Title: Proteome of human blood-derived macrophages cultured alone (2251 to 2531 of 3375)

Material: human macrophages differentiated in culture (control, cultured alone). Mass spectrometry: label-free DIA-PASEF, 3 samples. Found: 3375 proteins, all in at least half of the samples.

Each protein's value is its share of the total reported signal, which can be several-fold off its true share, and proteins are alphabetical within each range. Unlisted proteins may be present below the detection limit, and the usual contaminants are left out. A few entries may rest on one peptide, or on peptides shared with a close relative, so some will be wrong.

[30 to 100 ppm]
ATP-binding cassette sub-family F member 3 (ABCF3) [Q9NUQ8]; Palmitoyl-protein thioesterase ABHD10, mitochondrial (ABHD10) [Q9NUJ1]; Alpha-methylacyl-CoA racemase (AMACR) [Q9UHK6]; DNA dC->dU-editing enzyme APOBEC-3C (APOBEC3C) [Q9NRW3]; Brefeldin A-inhibited guanine nucleotide-exchange protein 1 (ARFGEF1) [Q9Y6D6]; Arginase-1 (ARG1) [P05089]; ADP-ribosylation factor-like protein 2 (ARL2) [P36404]; Arylsulfatase A (ARSA) [P15289]; Atlastin-3 (ATL3) [Q6DD88]; Serine-protein kinase ATM (ATM) [Q13315]; Phospholipid-transporting ATPase IH (ATP11A) [P98196]; V-type proton ATPase subunit G 1 (ATP6V1G1) [O75348]; Bcl-2-like protein 13 (BCL2L13) [Q9BXK5]; Ester hydrolase C11orf54 (C11orf54) [Q9H0W9].
UPF0696 protein C11orf68 (C11orf68) [Q9H3H3]; E3 ubiquitin-protein ligase CBL-B (CBLB) [Q13191]; Coiled-coil and C2 domain-containing protein 1A (CC2D1A) [Q6P1N0]; Coiled-coil and C2 domain-containing protein 1B (CC2D1B) [Q5T0F9]; Mitochondrial potassium channel (CCDC51) [Q96ER9]; Coiled-coil domain-containing protein 6 (CCDC6) [Q16204]; CD2 antigen cytoplasmic tail-binding protein 2 (CD2BP2) [O95400]; CD81 antigen (CD81) [P60033]; Parafibromin (CDC73) [Q6P1J9]; Cyclin-dependent kinase 11B (CDK11B) [P21127]; Chromodomain-helicase-DNA-binding protein 4 (CHD4) [Q14839]; Choline/ethanolamine kinase (CHKB) [Q9Y259]; C-type lectin domain family 5 member A (CLEC5A) [Q9NY25]; COP9 signalosome complex subunit 6 (COPS6) [Q7L5N1].
NADPH-dependent 3-demethoxyubiquinone 3-hydroxylase, mitochondrial (COQ7) [Q99807]; Cleavage and polyadenylation specificity factor subunit 2 (CPSF2) [Q9P2I0]; Cytokine receptor-like factor 3 (CRLF3) [Q8IUI8]; Casein kinase I isoform alpha (CSNK1A1) [P48729]; RNA polymerase II subunit A C-terminal domain phosphatase (CTDP1) [Q9Y5B0]; CTP synthase 2 (CTPS2) [Q9NRF8]; Lysosomal membrane ascorbate-dependent ferrireductase CYB561A3 (CYB561A3) [Q8NBI2]; Cytochrome b-245 chaperone 1 (CYBC1) [Q9BQA9]; Cytoplasmic FMR1-interacting protein 2 (CYFIP2) [Q96F07]; Cytochrome P450 20A1 (CYP20A1) [Q6UW02]; Eukaryotic translation initiation factor 3 subunit I (EIF3I) [Q13347]; Exocyst complex component 8 (EXOC8) [Q8IYI6]; Protein FAM98B (FAM98B) [Q52LJ0]; F-box only protein 44 (FBXO44/FBXO6) [Q9H4M3].
Filamin-B (FLNB) [O75369]; Flotillin-1 (FLOT1) [O75955]; FYN-binding protein 1 (FYB1) [O15117]; ARF GTPase-activating protein GIT1 (GIT1) [Q9Y2X7]; Glia maturation factor beta (GMFB) [P60983]; Guanine nucleotide-binding protein subunit alpha-11 (GNA11) [P29992]; Guanine nucleotide-binding protein G(I)/G(S)/G(O) subunit gamma-2 (GNG2) [P59768]; Granulysin (GNLY) [P22749]; Glyoxylate reductase/hydroxypyruvate reductase (GRHPR) [Q9UBQ7]; Granzyme B (GZMB) [P10144]; Hsp70-binding protein 1 (HSPBP1) [Q9NZL4]; Isocitrate dehydrogenase [NAD] subunit gamma, mitochondrial (IDH3G) [P51553]; Interferon-induced 35 kDa protein (IFI35) [P80217]; Interferon regulatory factor 3 (IRF3) [Q14653].
Integrin beta-1 (ITGB1) [P05556]; Kinesin-like protein KIF1B (KIF1B) [O60333]; Importin subunit alpha-1 (KPNA2) [P52292]; Importin subunit alpha-8 (KPNA7) [A9QM74]; Lymphocyte cytosolic protein 2 (LCP2) [Q13094]; Leukocyte immunoglobulin-like receptor subfamily B member 3 (LILRB3) [O75022]; LIM and senescent cell antigen-like-containing domain protein 1 (LIMS1) [P48059]; Lipopolysaccharide-responsive and beige-like anchor protein (LRBA) [P50851]; Leucine-rich repeat-containing protein 40 (LRRC40) [Q9H9A6]; U6 snRNA-associated Sm-like protein LSm3 (LSM3) [P62310]; Luc7-like protein 3 (LUC7L3) [O95232]; Mannosyl-oligosaccharide 1,2-alpha-mannosidase IA (MAN1A1) [P33908]; E3 ubiquitin-protein ligase MARCHF5 (MARCHF5) [Q9NX47]; Melanoma inhibitory activity protein 2 (MIA2) [Q96PC5].
55 kDa erythrocyte membrane protein (MPP1) [Q00013]; Large ribosomal subunit protein uL10m (MRPL10) [Q7Z7H8]; Large ribosomal subunit protein uL15m (MRPL15) [Q9P015]; Large ribosomal subunit protein uL22m (MRPL22) [Q9NWU5]; Large ribosomal subunit protein mL37 (MRPL37) [Q9BZE1]; Small ribosomal subunit protein mS27 (MRPS27) [Q92552]; NADH-ubiquinone oxidoreductase chain 4 (MT-ND4) [P03905]; Methionine synthase (MTR) [Q99707]; NAD kinase 2, mitochondrial (NADK2) [Q4G0N4]; Asparaginyl-tRNA synthetase (NARS2) [Q96I59]; SH2/SH3 adapter protein NCK1 (NCK1) [P16333]; Neudesin (NENF) [Q9UMX5]; Nicotinamide/nicotinic acid mononucleotide adenylyltransferase 1 (NMNAT1) [Q9HAN9]; Nardilysin (NRDC) [O43847].
Nurim (NRM) [Q8IXM6]; Nuclear migration protein nudC (NUDC) [Q9Y266]; UDP-N-acetylglucosamine--peptide N-acetylglucosaminyltransferase 110 kDa subunit (OGT) [O15294]; Protein OS-9 (OS9) [Q13438]; Oxysterol-binding protein-related protein 3 (OSBPL3) [Q9H4L5]; ATP-dependent 6-phosphofructokinase, muscle type (PFKM) [P08237]; Phosphorylase b kinase gamma catalytic chain, liver/testis isoform (PHKG2) [P15735]; GPI-anchor transamidase component PIGU (PIGU) [Q9H490]; Phosphatidylinositol transfer protein beta isoform (PITPNB) [P48739]; Serine/threonine-protein kinase N1 (PKN1) [Q16512]; Cytosolic phospholipase A2 (PLA2G4A) [P47712]; Plexin domain-containing protein 2 (PLXDC2) [Q6UX71]; Phosphomevalonate kinase (PMVK) [Q15126]; Calcium-independent phospholipase A2-gamma (PNPLA8) [Q9NP80].
Polymerase delta-interacting protein 2 (POLDIP2) [Q9Y2S7]; Protein phosphatase 1G (PPM1G) [O15355]; Protoporphyrinogen oxidase (PPOX) [P50336]; 26S proteasome non-ATPase regulatory subunit 14 (PSMD14) [O00487]; 26S proteasome non-ATPase regulatory subunit 4 (PSMD4) [P55036]; Phosphoserine phosphatase (PSPH) [P78330]; Tyrosine-protein phosphatase non-receptor type 2 (PTPN2) [P17706]; Poly(U)-binding-splicing factor PUF60 (PUF60) [Q9UHX1]; Queuine tRNA-ribosyltransferase catalytic subunit 1 (QTRT1) [Q9BXR0]; Ras-related protein Rab-7L1 (RAB29) [O14966]; DNA repair protein RAD50 (RAD50) [Q92878]; RNA-binding protein Raly (RALY) [Q9UKM9]; Ran-specific GTPase-activating protein (RANBP1) [P43487]; Ras GTPase-activating protein 1 (RASA1) [P20936].
RNA-binding protein 25 (RBM25) [P49756]; RNA-binding protein 47 (RBM47) [A0AV96]; CapZ-interacting protein (RCSD1) [Q6JBY9]; Retinol dehydrogenase 13 (RDH13) [Q8NBN7]; Rho-related GTP-binding protein RhoC (RHOC) [P08134]; Receptor-interacting serine/threonine-protein kinase 1 (RIPK1) [Q13546]; Rho family-interacting cell polarization regulator 1 (RIPOR1) [Q6ZS17]; Large ribosomal subunit protein P2 (RPLP2) [P05387]; RNA transcription, translation and transport factor protein (RTRAF) [Q9Y224]; Protein scribble homolog (SCRIB) [Q14160]; SCY1-like protein 2 (SCYL2) [Q6P3W7]; Syntenin-1 (SDCBP) [O00560]; Sideroflexin-4 (SFXN4) [Q6P4A7]; Endophilin-A2 (SH3GL1/SH3GL2) [Q99961].
Endophilin-B2 (SH3GLB2) [Q9NR46]; NAD-dependent protein deacetylase sirtuin-2 (SIRT2) [Q8IXJ6]; S-phase kinase-associated protein 1 (SKP1) [P63208]; Adenosine 3'-phospho 5'-phosphosulfate transporter 1 (SLC35B2) [Q8TB61]; Solute carrier family 35 member F6 (SLC35F6) [Q8N357]; Zinc transporter ZIP11 (SLC39A11) [Q8N1S5]; Solute carrier family 49 member 4 (SLC49A4) [Q96SL1]; U5 small nuclear ribonucleoprotein 40 kDa protein (SNRNP40) [Q96DI7]; Sorting nexin-5 (SNX5) [Q9Y5X3]; Signal recognition particle receptor subunit alpha (SRPRA) [P08240]; Striatin (STRN) [O43815]; Transcription elongation factor SPT5 (SUPT5H) [O00267]; Synaptophysin-like protein 1 (SYPL1) [Q16563]; TBC1 domain family member 15 (TBC1D15) [Q8TC07].
TBC1 domain family member 17 (TBC1D17) [Q9HA65]; TBC1 domain family member 2A (TBC1D2) [Q9BYX2]; TBC1 domain family member 5 (TBC1D5) [Q92609]; THO complex subunit 2 (THOC2) [Q8NI27]; Complex I assembly factor TIMMDC1, mitochondrial (TIMMDC1) [Q9NPL8]; Triokinase/FMN cyclase (TKFC) [Q3LXA3]; Transmembrane protein 126A (TMEM126A) [Q9H061]; Transmembrane protein with metallophosphoesterase domain (TMPPE) [Q6ZT21]; Tumor necrosis factor alpha-induced protein 8-like protein 2 (TNFAIP8L2) [Q6P589]; Tumor necrosis factor receptor superfamily member 18 (TNFRSF18) [Q9Y5U5]; Torsin-1B (TOR1B) [O14657]; Two pore channel protein 1 (TPCN1) [Q9ULQ1]; Transformer-2 protein homolog beta (TRA2B) [P62995]; E3 ubiquitin-protein ligase TRIP12 (TRIP12) [Q14669].
Multifunctional methyltransferase subunit TRM112-like protein (TRMT112) [Q9UI30]; Tetratricopeptide repeat protein 38 (TTC38) [Q5R3I4]; Ubiquitin-conjugating enzyme E2 J1 (UBE2J1) [Q9Y385]; Vasodilator-stimulated phosphoprotein (VASP) [P50552]; Spermatogenesis-defective protein 39 homolog (VIPAS39) [Q9H9C1]; Vam6/Vps39-like protein (VPS39) [Q96JC1]; Vacuolar protein sorting-associated protein 52 homolog (VPS52) [Q8N1B4]; Exportin-T (XPOT) [O43592]; Zinc finger MIZ domain-containing protein 1 (ZMIZ1) [Q9ULJ6].

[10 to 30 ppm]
L-aminoadipate-semialdehyde dehydrogenase-phosphopantetheinyl transferase (AASDHPPT) [Q9NRN7]; ATP-binding cassette sub-family F member 2 (ABCF2) [Q9UG63]; Acetyl-coenzyme A synthetase, cytoplasmic (ACSS2) [Q9NR19]; Gamma-adducin (ADD3) [Q9UEY8]; ATPase family gene 2 protein homolog A (AFG2A) [Q8NB90]; Delta-1-pyrroline-5-carboxylate dehydrogenase, mitochondrial (ALDH4A1) [P30038]; Serine/threonine-protein phosphatase 6 regulatory ankyrin repeat subunit B (ANKRD44) [Q8N8A2]; Anoctamin-10 (ANO10) [Q9NW15]; AP-3 complex subunit delta-1 (AP3D1) [O14617]; Rho GTPase-activating protein 27 (ARHGAP27) [Q6ZUM4]; Dual E2 ubiquitin-conjugating enzyme/E3 ubiquitin-protein ligase BIRC6 (BIRC6) [Q9NR09]; Uncharacterized protein C6orf47 (C6orf47) [O95873]; Chromobox protein homolog 3 (CBX3) [Q13185]; Coiled-coil domain-containing protein 88B (CCDC88B) [A6NC98]; Coiled-coil domain-containing protein 93 (CCDC93) [Q567U6]; Cilia- and flagella-associated protein 20 (CFAP20) [Q9Y6A4]; CAP-Gly domain-containing linker protein 1 (CLIP1) [P30622]; Polyribonucleotide 5'-hydroxyl-kinase Clp1 (CLP1) [Q92989]; UMP-CMP kinase (CMPK1) [P30085]; Conserved oligomeric Golgi complex subunit 1 (COG1) [Q8WTW3].
COP9 signalosome complex subunit 7a (COPS7A) [Q9UBW8]; Casein kinase II subunit alpha (CSNK2A1) [P68400]; Catenin alpha-1 (CTNNA1) [P35221]; Homeobox protein cut-like 1 (CUX1) [P39880]; DDB1- and CUL4-associated factor 8 (DCAF8) [Q5TAQ9]; Probable ATP-dependent RNA helicase DDX41 (DDX41) [Q9UJV9]; DnaJ homolog subfamily A member 1 (DNAJA1) [P31689]; DnaJ homolog subfamily B member 11 (DNAJB11) [Q9UBS4]; 5-hydroxymethyl-dUMP N-hydrolase (DNPH1) [O43598]; Probable rRNA-processing protein EBP2 (EBNA1BP2) [Q99848]; Eukaryotic translation initiation factor 2A (EIF2A) [Q9BY44]; Eukaryotic initiation factor 4A-II (EIF4A2) [Q14240]; FAS-associated factor 1 (FAF1) [Q9UNN5]; Acidic fibroblast growth factor intracellular-binding protein (FIBP) [O43427]; N-acetylgalactosamine kinase (GALK2) [Q01415]; N-acetylgalactosaminyltransferase 7 (GALNT7) [Q86SF2]; ADP-ribosylation factor-binding protein GGA3 (GGA3) [Q9NZ52]; Histone H2A type 1-B/E (H2AC4/H2AC11/H2AC7/…) [P04908]; Hydroxyacylglutathione hydrolase, mitochondrial (HAGH) [Q16775]; 3-hydroxyacyl-CoA dehydrogenase type-2 (HSD17B10) [Q99714].
Estradiol 17-beta-dehydrogenase 11 (HSD17B11) [Q8NBQ5]; Inhibitor of nuclear factor kappa-B kinase subunit beta (IKBKB) [O14920]; Integrator complex subunit 13 (INTS13) [Q9NVM9]; Importin-8 (IPO8) [O15397]; Kinesin light chain 1 (KLC1) [Q07866]; GTPase KRas (KRAS) [P01116]; Kinectin (KTN1) [Q86UP2]; Leucine-rich repeat and calponin homology domain-containing protein 1 (LRCH1) [Q9Y2L9]; Protein mago nashi homolog (MAGOH) [P61326]; m-AAA protease-interacting protein 1, mitochondrial (MAIP1) [Q8WWC4]; Amine oxidase [flavin-containing] A (MAOA) [P21397]; Serine/threonine-protein kinase MARK2 (MARK2) [Q7KZI7]; Mitochondrial fission factor (MFF) [Q9GZY8]; Misshapen-like kinase 1 (MINK1) [Q8N4C8]; MORC family CW-type zinc finger protein 3 (MORC3) [Q14149]; Motile sperm domain-containing protein 2 (MOSPD2) [Q8NHP6]; DNA-3-methyladenine glycosylase (MPG) [P29372]; Large ribosomal subunit protein uL18m (MRPL18) [Q9H0U6]; Large ribosomal subunit protein uL24m (MRPL24) [Q96A35]; Macrophage scavenger receptor types I and II (MSR1) [P21757].
Myeloid differentiation primary response protein MyD88 (MYD88) [Q99836]; Baculoviral IAP repeat-containing protein 1 (NAIP) [Q13075]; NAD(P)H dehydrogenase [quinone] 1 (NQO1) [P15559]; Ribosyldihydronicotinamide dehydrogenase [quinone] (NQO2) [P16083]; GTPase NRas (NRAS/HRAS) [P01111]; Acyl-coenzyme A diphosphatase NUDT19 (NUDT19) [A8MXV4]; Bis(5'-nucleosyl)-tetraphosphatase [asymmetrical] (NUDT2) [P50583]; Diphosphoinositol polyphosphate phosphohydrolase 1 (NUDT3) [O95989]; Nuclear RNA export factor 1 (NXF1) [Q9UBU9]; 2-oxoglutarate and iron-dependent oxygenase domain-containing protein 3 (OGFOD3) [Q6PK18]; Ethanolamine-phosphate cytidylyltransferase (PCYT2) [Q99447]; 1-phosphatidylinositol 4,5-bisphosphate phosphodiesterase beta-3 (PLCB3) [Q01970]; Peptidyl-prolyl cis-trans isomerase-like 1 (PPIL1) [Q9Y3C6]; Protein phosphatase 1F (PPM1F) [P49593]; Serine/threonine-protein phosphatase PP1-beta catalytic subunit (PPP1CB) [P62140]; Peptidylprolyl isomerase domain and WD repeat-containing protein 1 (PPWD1) [Q96BP3]; Protein PRRC1 (PRRC1) [Q96M27]; Proteasome subunit beta type-6 (PSMB6) [P28072]; Prostaglandin E synthase 2 (PTGES2) [Q9H7Z7]; Prostaglandin reductase 1 (PTGR1) [Q14914].
Prostaglandin reductase 3 (PTGR3) [Q8N4Q0]; Tyrosine-protein phosphatase non-receptor type 7 (PTPN7) [P35236]; Ras-related protein Rab-9A (RAB9A) [P51151]; Ribonucleoprotein PTB-binding 1 (RAVER1) [Q8IY67]; Histone-binding protein RBBP4 (RBBP4) [Q09028]; Reticulophagy regulator 3 (RETREG3) [Q86VR2]; Raftlin (RFTN1) [Q14699]; Rho-associated protein kinase 2 (ROCK2) [O75116]; RUS family member 1 (RUSF1) [Q96GQ5]; N-terminal kinase-like protein (SCYL1) [Q96KG9]; Signal peptidase complex catalytic subunit SEC11C (SEC11C) [Q9BY50]; Sedoheptulokinase (SHPK) [Q9UHJ6]; Long-chain fatty acid transport protein 1 (SLC27A1) [Q6PCB7]; Solute carrier family 2, facilitated glucose transporter member 6 (SLC2A6) [Q9UGQ3]; Proton-coupled zinc antiporter SLC30A9, mitochondrial (SLC30A9) [Q6PML9]; Kanadaptin (SLC4A1AP) [Q9BWU0]; Mothers against decapentaplegic homolog 9 (SMAD9/SMAD3/SMAD2) [O15198]; Sphingomyelin phosphodiesterase 4 (SMPD4) [Q9NXE4]; Sp110 nuclear body protein (SP110) [Q9HB58]; Stromal interaction molecule 1 (STIM1) [Q13586].
Serine/threonine-protein kinase 11-interacting protein (STK11IP) [Q8N1F8]; Serine/threonine-protein kinase 38 (STK38) [Q15208]; E3 ubiquitin-protein ligase CHIP (STUB1) [Q9UNE7]; Formylglycine-generating enzyme (SUMF1) [Q8NBK3]; Transforming acidic coiled-coil-containing protein 1 (TACC1) [O75410]; Transducin beta-like protein 2 (TBL2) [Q9Y4P3]; Transcription elongation factor A protein 1 (TCEA1) [P23193]; THO complex subunit 6 (THOC6) [Q86W42]; Transmembrane protein 192 (TMEM192) [Q8IY95]; Mitochondrial import receptor subunit TOM40 homolog (TOMM40) [O96008]; Mitochondrial import receptor subunit TOM40B (TOMM40L) [Q969M1]; Transformer-2 protein homolog alpha (TRA2A) [Q13595]; Tetratricopeptide repeat protein 1 (TTC1) [Q99614]; Ubiquitin-conjugating enzyme E2 D3 (UBE2D3/UBE2D2) [P61077]; Cytochrome b-c1 complex subunit 7 (UQCRB) [P14927]; Deubiquitinating protein VCPIP1 (VCPIP1) [Q96JH7]; Synaptobrevin homolog YKT6 (YKT6) [O15498]; BUB3-interacting and GLEBS motif-containing protein ZNF207 (ZNF207) [O43670].